## Homo sapiens DYNC1I2 Cytoplasmic dynein 1 intermediate chain 2 (entries 1 to 273 of 1094)

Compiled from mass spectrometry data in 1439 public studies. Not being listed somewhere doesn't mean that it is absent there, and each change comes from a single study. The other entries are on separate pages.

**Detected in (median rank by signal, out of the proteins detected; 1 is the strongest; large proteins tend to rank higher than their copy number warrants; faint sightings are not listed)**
- BT40 cells  no. 170 of 4600 (1 study)
- DKFZ-BT40 cells  no. 270 of 5600 (1 study)
- placenta barrier model  no. 340 of 7000 (1 study)
- NBL-S cells  no. 270 of 3900 (1 study)
- bone marrow stromal stem cells  no. 280 of 3700 (1 study)
- pluripotent stem cell-derived neurons  no. 290 of 4100 (1 study)
- neurons  no. 360 of 5800 (1 study)
- K029A cells  no. 390 of 6600 (1 study)
- differentiated neural progenitor cells  no. 400 of 5900 (1 study)
- iPSC-derived neural cells  no. 470 of 8300 (1 study)
- mammary epithelial and breast cancer cell lines  no. 340 of 4300 (1 study)
- SCC13 cells  no. 350 of 4400 (1 study)
- vertebra  no. 410 of 5700 (1 study)
- COR-L24 cells  no. 520 of 8500 (1 study)
- midbrain organoids  no. 370 of 4400 (2 studies, 160 to 590)
- SK-MEL-147 cells  no. 510 of 8000 (1 study)
- iPSC-derived astrocytes (Homo sapiens with JC polyomavirus)  no. 500 of 7600 (1 study)
- skull  no. 410 of 5100 (1 study)
- double-positive cells  no. 450 of 5800 (1 study)
- iPSC-derived cortical neurons  no. 450 of 5500 (2 studies, 250 to 640)
- induced neurons  no. 460 of 5900 (5 studies, 400 to 550)
- SK-MEL-239 cells  no. 420 of 4700 (1 study)
- NLF cells  no. 370 of 3600 (1 study)
- NCI-H2030 cells  no. 480 of 5600 (2 studies, 430 to 540)
- germinal vesicle oocytes  no. 510 of 6000 (1 study)
- dental pulp stem cells  no. 440 of 4400 (1 study)
- cortical organoids  no. 470 of 4800 (5 studies, 160 to 1100)
- 2-cell embryo  no. 540 of 6100 (1 study)
- BLM cells  no. 610 of 7700 (1 study)
- DKFZ-BT66 cells  no. 530 of 5700 (1 study)
- BxPC-3 cells  no. 410 of 3300 (3 studies, 410 to 870)
- A673 cells  no. 550 of 5900 (2 studies, 390 to 710)
- UM-UC-3 cells  no. 460 of 4100 (2 studies, 310 to 620)
- SCaBER cells  no. 540 of 5400 (1 study)
- bladder cancer cell lines  no. 510 of 4900 (1 study)
- MFM223 and MDA-MB-231 cells  no. 620 of 6900 (1 study)
- hTERT RPE-1 cells  no. 630 of 7100 (3 studies, 400 to 700)
- cultured breast cell line  no. 620 of 6900 (1 study)
- MRC-5 cells (Homo sapiens with Simian adenovirus Y25 with Severe acute respiratory syndrome coronavirus 2)  no. 580 of 5900 (1 study)
- pelvis  no. 570 of 5400 (1 study)
- SaOS-2 cells  no. 570 of 5400 (2 studies, 560 to 590)
- RCC4 cells  no. 630 of 6300 (1 study)
- pancreatic neuroendocrine neoplasm  no. 670 of 7000 (1 study)
- LM3 cells  no. 580 of 5300 (1 study)
- low-grade serous ovarian cancer cells  no. 470 of 3400 (1 study)
- iPSC-derived neurons  no. 670 of 6800 (6 studies, 270 to 1100)
- OVCAR-3 cells  no. 700 of 7300 (3 studies, 660 to 3700)
- H1944 cells  no. 420 of 2700 (1 study)
- NCI-H1975 cells  no. 610 of 5500 (2 studies, 580 to 640)
- fibroblasts (Homo sapiens with human cytomegalovirus)  no. 670 of 6600 (1 study)
- 1321N1 cells  no. 860 of 11000 (1 study)
- U-87 MG cells  no. 720 of 7400 (3 studies, 500 to 2000)
- urothelial tumoroids  no. 520 of 3800 (1 study)
- iPSC-derived neuronal cells  no. 750 of 7600 (1 study)
- H1688 cells  no. 400 of 2200 (1 study)
- valve interstitial cells  no. 750 of 7600 (1 study)
- endothelial cells  no. 570 of 4300 (1 study)
- LX-2 cells  no. 750 of 7300 (2 studies, 670 to 830)
- liver sinusoidal endothelial cells  no. 730 of 6800 (1 study)
- neural stem cells  no. 810 of 8400 (2 studies, 510 to 1100)
- NCI-H838 cells  no. 490 of 3100 (1 study)
- QH cells  no. 520 of 3500 (1 study)
- mature monocyte-derived dendritic cells (Homo sapiens with human herpesvirus 2)  no. 550 of 3800 (1 study)
- SH-SY5Y cells  no. 740 of 7100 (16 studies, middle half 560 to 950)
- coronary artery smooth muscle cells  no. 540 of 3600 (2 studies, 480 to 590)
- SUIT-2.028 cells  no. 370 of 1700 (1 study)
- kidney tubular epithelial cells  no. 860 of 9200 (1 study)
- bronchial epithelial cells (Homo sapiens with Severe acute respiratory syndrome coronavirus 2)  no. 660 of 5400 (1 study)
- pheochromocytoma cells  no. 540 of 3600 (1 study)
- blood serum  no. 330 of 1300 (1 study)
- pancreatic β-like cell spheroids  no. 440 of 2400 (1 study)
- H4 cells  no. 660 of 5100 (1 study)
- D283 Med cells  no. 900 of 9600 (1 study)
- monocyte-derived mature dendritic cells (Homo sapiens with Human alphaherpesvirus 2)  no. 570 of 3900 (1 study)
- 92-1 cells  no. 500 of 2900 (1 study)
- bronchial epithelial cells (Homo sapiens with Severe acute respiratory syndrome-related coronavirus)  no. 680 of 5400 (1 study)
- iPSC-derived myoblasts  no. 700 of 5700 (1 study)
- A549-ACE2 cells  no. 700 of 5700 (3 studies, 610 to 1100)
- choroid plexus organoids  no. 740 of 6300 (1 study)
- neural progenitor cells  no. 700 of 5700 (5 studies, 570 to 1000)
- luminal progenitor cells  no. 720 of 5800 (1 study)
- HUVEC  no. 740 of 6000 (7 studies, 240 to 1300)
- Hs68 cells  no. 320 of 1200 (1 study)
- Ewing sarcoma cells  no. 810 of 7300 (1 study)
- AC16 cells  no. 770 of 6500 (2 studies, 730 to 800)
- BJ-5ta cells  no. 760 of 6400 (1 study)
- A549-ACE2 cells (Homo sapiens with Severe acute respiratory syndrome-related coronavirus)  no. 730 of 5700 (1 study)
- urothelial tumor cells  no. 590 of 3700 (1 study)
- NB1 cells  no. 880 of 8300 (2 studies, 820 to 940)
- ERα-CALUX cells  no. 660 of 4700 (1 study)
- TT cells  no. 880 of 8100 (1 study)
- bronchial epithelial cells  no. 590 of 3700 (3 studies, 510 to 650)
- hepatic stellate cells  no. 780 of 6400 (1 study)
- Merkel cell carcinoma xenograft tumor (Homo sapiens with Mus musculus)  no. 1000 of 11000 (1 study)
- H1299 cells  no. 840 of 7300 (3 studies, 820 to 890)
- foreskin fibroblasts  no. 540 of 3000 (3 studies, 390 to 840)
- colorectal cancer organoids  no. 780 of 6200 (3 studies, 710 to 2000)
- renal proximal tubular epithelial cells  no. 850 of 7500 (1 study)
- intestinal epithelial cell monolayers  no. 740 of 5500 (1 study)
- A549-ACE2 cells (Homo sapiens with Severe acute respiratory syndrome coronavirus 2)  no. 760 of 5700 (3 studies, 580 to 1100)
- myoblasts (Homo sapiens with Zika virus)  no. 580 of 3300 (1 study)
- renal proximal tubular epithelial cells (Homo sapiens with BK polyomavirus)  no. 880 of 7500 (1 study)
- SK-HEP-1 cells  no. 610 of 3600 (1 study)
- honeycomb cyst airway  no. 600 of 3500 (1 study)
- bone marrow mesenchymal stromal cells  no. 710 of 4800 (2 studies, 650 to 760)
- mesenchymal stem cells  no. 700 of 4800 (4 studies, 600 to 720)
- iPSC-derived midbrain dopaminergic neurons  no. 840 of 6800 (2 studies, 450 to 1200)
- cultured adipocytes  no. 790 of 6000 (1 study)
- meibomian gland carcinoma cells  no. 630 of 3800 (1 study)
- LPS141 cells  no. 830 of 6600 (1 study)
- enteroids  no. 810 of 6300 (1 study)
- endothelial colony forming cells  no. 930 of 8300 (1 study)
- RERF-LC-KJ cells  no. 580 of 3300 (1 study)
- H1975 cells  no. 560 of 3000 (1 study)
- HEK293T cells (Homo sapiens with Human immunodeficiency virus 1)  no. 290 of 800 (1 study)
- lung endothelial cells  no. 950 of 8500 (1 study)
- CHME3 cells  no. 630 of 3800 (1 study)
- Panc-1 cells  no. 770 of 5600 (8 studies, middle half 700 to 1000)
- kidney endothelial cells  no. 950 of 8500 (1 study)
- cerebellar white matter  no. 310 of 890 (1 study)
- mature monocyte-derived dendritic cells (Homo sapiens with human herpesvirus 1)  no. 630 of 3800 (1 study)
- cortical neurons  no. 480 of 2200 (1 study)
- A549 cells (Homo sapiens with Simian adenovirus Y25 with Severe acute respiratory syndrome coronavirus 2)  no. 830 of 6400 (1 study)
- spleen  no. 590 of 3200 (1 study)
- colon submucosa/wall  no. 570 of 3000 (1 study)
- Hs 578T cells  no. 780 of 5600 (2 studies, 570 to 990)
- 143B cells  no. 700 of 4500 (1 study)
- GAMG cells  no. 870 of 7000 (2 studies, 720 to 1000)
- HT-1080 cells  no. 710 of 4600 (4 studies, 540 to 970)
- UPMM2 cells  no. 570 of 3000 (1 study)
- PEER cells  no. 610 of 3400 (1 study)
- aortic valve  no. 640 of 3800 (1 study)
- SW1990 cells  no. 880 of 7000 (1 study)
- SKOV3-IP1 cells  no. 830 of 6300 (1 study)
- 451Lu cells  no. 660 of 4000 (1 study)
- glioblastoma tumor  no. 590 of 3100 (1 study)
- Patu-T cells  no. 550 of 2800 (1 study)
- aortic endothelial cells  no. 820 of 6100 (2 studies, 590 to 1100)
- C-28/I2 cells  no. 650 of 3800 (1 study)
- RPE1 cells  no. 580 of 3000 (5 studies, 550 to 900)
- cerebellar cortex  no. 300 of 790 (1 study)
- lymphoma cell lines  no. 1000 of 9100 (1 study)
- CHLA-266 cells  no. 560 of 2700 (1 study)
- colorectal adenoma  no. 770 of 5200 (2 studies, 720 to 820)
- exocrine pancreas  no. 820 of 5800 (2 studies, 530 to 1100)
- dermal fibroblasts  no. 780 of 5300 (10 studies, middle half 530 to 880)
- OVCAR-8 cells  no. 830 of 6000 (3 studies, 790 to 1100)
- cholangiocytes  no. 930 of 7500 (1 study)
- embryonic stem cells  no. 920 of 7200 (5 studies, 660 to 3200)
- SGBS preadipocytes  no. 550 of 2600 (1 study)
- QBI-293 cells  no. 900 of 7000 (1 study)
- LOUCY cells  no. 650 of 3600 (1 study)
- mitral valve  no. 470 of 1900 (2 studies, 440 to 500)
- metastatic pancreatic ductal adenocarcinoma tumor  no. 910 of 7000 (1 study)
- frontal lobe  no. 590 of 3000 (1 study)
- blood outgrowth endothelial cells  no. 990 of 8300 (1 study)
- brain microvascular endothelial cells  no. 760 of 4900 (5 studies, 640 to 1100)
- HPNE cells  no. 770 of 4900 (1 study)
- trophectoderm-like cells  no. 1000 of 8600 (1 study)
- HCA2 fibroblasts  no. 490 of 2000 (1 study)
- HaCaT cells (Homo sapiens with Human alphaherpesvirus 1)  no. 840 of 5800 (1 study)
- cardiac endothelial cells  no. 1000 of 8400 (1 study)
- astrocytes  no. 700 of 4000 (3 studies, 660 to 1400)
- coronary artery endothelial cells  no. 690 of 3900 (4 studies, 360 to 2600)
- MRC-5 cells  no. 660 of 3500 (3 studies, 570 to 1000)
- LNCaP AI cells  no. 910 of 6700 (1 study)
- synovial fibroblasts  no. 710 of 4100 (2 studies, 550 to 860)
- liver endothelial cells  no. 1000 of 8400 (1 study)
- DAOY cells  no. 860 of 5900 (2 studies, 570 to 1100)
- HFFF-TERT fibroblasts (Homo sapiens with Human betaherpesvirus 5)  no. 930 of 7000 (2 studies, 760 to 1100)
- pancreatic islets  no. 760 of 4700 (3 studies, 370 to 1100)
- lentoid bodies  no. 1000 of 8700 (1 study)
- tonsil  no. 790 of 5000 (1 study)
- internal thoracic artery endothelial cells  no. 620 of 3000 (1 study)
- ARPE-19 cells  no. 910 of 6600 (2 studies, 640 to 1200)
- striatum  no. 330 of 840 (1 study)
- skin fibroblasts  no. 710 of 3900 (8 studies, middle half 460 to 860)
- brain endothelial cells  no. 1000 of 8500 (1 study)
- pancreatic stellate cells  no. 580 of 2600 (2 studies, 540 to 620)
- dermal lymphatic endothelial cells  no. 770 of 4600 (1 study)
- naive pluripotent stem cells  no. 740 of 4300 (1 study)
- HFFF-TERT fibroblasts  no. 940 of 6900 (2 studies, 920 to 970)
- HLE-B3 cells  no. 780 of 4600 (1 study)
- cerebral organoids  no. 840 of 5400 (9 studies, middle half 760 to 890)
- UPMM3 cells  no. 650 of 3200 (1 study)
- N/TERT keratinocytes  no. 790 of 4700 (1 study)
- interventricular septum  no. 850 of 5400 (1 study)
- monocyte-derived mature dendritic cells  no. 720 of 3900 (1 study)
- TIG-3 cells  no. 940 of 6700 (1 study)
- telencephalic organoids  no. 880 of 5900 (1 study)
- subplate  no. 330 of 830 (1 study)
- pancreatic duct-like organoids  no. 830 of 5200 (2 studies, 700 to 960)
- LN-18 cells  no. 550 of 2300 (1 study)
- testicular peritubular cells  no. 590 of 2600 (2 studies, 350 to 820)
- colon organoids  no. 670 of 3300 (3 studies, 560 to 910)
- WM239A cells  no. 980 of 7200 (1 study)
- retinal pigment epithelium  no. 980 of 7100 (1 study)
- melanoma tumor  no. 610 of 2700 (1 study)
- medulloblastoma  no. 1000 of 7700 (2 studies, 580 to 1500)
- RPTEC/TERT1 cells  no. 680 of 3300 (2 studies, 620 to 730)
- A549 cells  no. 920 of 6200 (33 studies, middle half 780 to 1100)
- dermal microvascular endothelial cells  no. 960 of 6700 (2 studies, 580 to 1300)
- brown adipocytes  no. 650 of 3100 (1 study)
- SW480 and SW620 cells  no. 710 of 3700 (1 study)
- HFFF-TERT fibroblasts (Homo sapiens with human cytomegalovirus)  no. 890 of 5800 (1 study)
- PC-3 and PC-3M cells  no. 600 of 2600 (1 study)
- HUVEC-CS cells  no. 910 of 5900 (1 study)
- KGN cells  no. 760 of 4100 (3 studies, 740 to 910)
- trophectoderm stem cells  no. 650 of 3000 (1 study)
- bone marrow mesenchymal stem cells  no. 880 of 5500 (2 studies, 730 to 1000)
- hippocampal graft (Homo sapiens with Mus musculus)  no. 1000 of 7600 (1 study)
- OECM-1 cells  no. 970 of 6700 (1 study)
- synovial membrane  no. 990 of 7000 (1 study)
- KM12L4a cells  no. 890 of 5600 (1 study)
- MD55A3 cells  no. 1000 of 7700 (1 study)
- SK-MEL-28 cells  no. 1000 of 7000 (2 studies, 800 to 1200)
- colon goblet cells  no. 980 of 6800 (1 study)
- EA.hy926 cells  no. 1100 of 7900 (2 studies, 1000 to 1100)
- MDA-MB-231 cells  no. 770 of 4200 (39 studies, middle half 660 to 1000)
- fibroblasts (Homo sapiens with Murine respirovirus)  no. 1000 of 7300 (1 study)
- MIA PaCa-2 cells  no. 860 of 5200 (12 studies, middle half 800 to 1000)
- RKO cells  no. 870 of 5200 (9 studies, middle half 770 to 1100)
- Huh7 cells (Homo sapiens with Zika virus)  no. 510 of 1800 (1 study)
- mature monocyte-derived dendritic cells  no. 740 of 3800 (1 study)
- ALL-SIL cells  no. 690 of 3300 (1 study)
- BT-549 cells  no. 930 of 5900 (4 studies, 660 to 1200)
- NT2 cells  no. 940 of 6100 (2 studies, 600 to 1300)
- U1 cells (Homo sapiens with Human immunodeficiency virus 1)  no. 970 of 6400 (1 study)
- differentiated neurons  no. 680 of 3200 (1 study)
- stem cell-derived cerebral organoids  no. 900 of 5600 (1 study)
- tumor  no. 960 of 6200 (1 study)
- HGEK-16 gingival keratinocytes (Homo sapiens with Aggregatibacter aphrophilus with Aggregatibacter actinomycetemcomitans)  no. 700 of 3300 (1 study)
- IMR-90 cells  no. 1000 of 7500 (1 study)
- BT-20 cells  no. 940 of 6000 (2 studies, 830 to 1100)
- urothelial cells  no. 1100 of 7500 (1 study)
- A1847 cells  no. 810 of 4400 (1 study)
- nasal epithelium ALI culture  no. 800 of 4300 (1 study)
- ovarian clear cell carcinoma cells  no. 950 of 6100 (1 study)
- nasal epithelium ALI culture (Homo sapiens with Severe acute respiratory syndrome coronavirus 2)  no. 800 of 4300 (1 study)
- HFFF2 cells  no. 1000 of 6700 (1 study)
- dorsal subventricular zone  no. 340 of 770 (1 study)
- skeletal muscle organoids  no. 370 of 920 (1 study)
- myospheres  no. 610 of 2500 (1 study)
- HFFF-TERT fibroblasts (Homo sapiens with Vaccinia virus)  no. 1000 of 6900 (2 studies)
- iPSC-derived neural stem cells (Homo sapiens with Zika virus)  no. 480 of 1500 (1 study)
- urothelial cells (Homo sapiens with BK polyomavirus)  no. 1100 of 7500 (1 study)
- WPMY-1 cells  no. 680 of 3100 (1 study)
- endometrial organoids  no. 400 of 1100 (1 study)
- A-498 cells  no. 910 of 5300 (2 studies, 760 to 1000)
- MNT-1 cells  no. 940 of 5800 (2 studies, 790 to 1100)
- A549 cells (Homo sapiens with Influenza A virus)  no. 1000 of 7100 (4 studies, 970 to 1100)
- keratinocytes  no. 800 of 4100 (6 studies, 320 to 1200)
- KARPAS-45 cells  no. 720 of 3400 (1 study)
- Huh1 cells  no. 960 of 5900 (2 studies, 610 to 1300)
- myotubes  no. 630 of 2500 (3 studies, 600 to 730)
- HBEC3-KT cells  no. 850 of 4600 (1 study)
- PC-3 cells  no. 960 of 5800 (10 studies, middle half 670 to 1500)
- trophoblast stem cells  no. 910 of 5200 (2 studies, 840 to 970)
- organotypic epidermis  no. 1000 of 6700 (1 study)
- monocyte-derived mature dendritic cells (Homo sapiens with Human alphaherpesvirus 1)  no. 790 of 3900 (1 study)
- U251 cells  no. 940 of 5400 (3 studies, 740 to 1500)
- lateral ganglionic eminence  no. 360 of 770 (1 study)
- KM12SM cells  no. 1000 of 6700 (1 study)
- tumor interstitial fluid  no. 610 of 2200 (1 study)
- KM12C cells  no. 1100 of 6800 (1 study)
- Tig120 fibroblasts  no. 760 of 3500 (1 study)
- SEM cells  no. 1200 of 8100 (1 study)
- olfactory bulb  no. 710 of 3000 (2 studies, 700 to 720)
- brain organoids (Homo sapiens with Oropouche virus)  no. 930 of 5200 (1 study)
- paraganglioma  no. 760 of 3500 (1 study)
- Huh7 cells (Homo sapiens with MERS coronavirus)  no. 1100 of 6900 (1 study)
- NCI-H292 cells  no. 1000 of 6000 (1 study)
- blastocyst  no. 990 of 5800 (1 study)